Canis lupus DHX29 – ATP-dependent RNA helicase DHX29 [A0A5F4BTN8]

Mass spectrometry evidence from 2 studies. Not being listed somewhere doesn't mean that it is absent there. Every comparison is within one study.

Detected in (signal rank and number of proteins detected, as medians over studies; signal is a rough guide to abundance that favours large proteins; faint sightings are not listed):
endothelial colony-forming cells | #3300 of 7200 (1 study)

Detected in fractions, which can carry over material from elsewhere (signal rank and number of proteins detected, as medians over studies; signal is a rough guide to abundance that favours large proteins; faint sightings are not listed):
distal colon, mucus | #920 of 3600 (1 study)
proximal colon, mucus | #890 of 3200 (1 study)